== TG 47:5 ==

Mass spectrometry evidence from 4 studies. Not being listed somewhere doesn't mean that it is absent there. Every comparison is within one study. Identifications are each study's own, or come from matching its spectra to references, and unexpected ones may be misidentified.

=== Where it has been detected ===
liver (Mus musculus)  2 studies
inguinal adipose tissue (Mus musculus)  1 study
perigonadal adipose tissue (Mus musculus)  1 study

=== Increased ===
lauric acid-rich diet vs normal chow, both with vehicle [plasma of female mice with experimental autoimmune encephalomyelitis]: 6.9x (n=9)

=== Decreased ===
macrophage Hif1a knockout vs wild type, maternal high-fat diet and control diet for offspring [liver of adult male C57BL/6 mice]: quantified only in WT HFD/CD (n=5)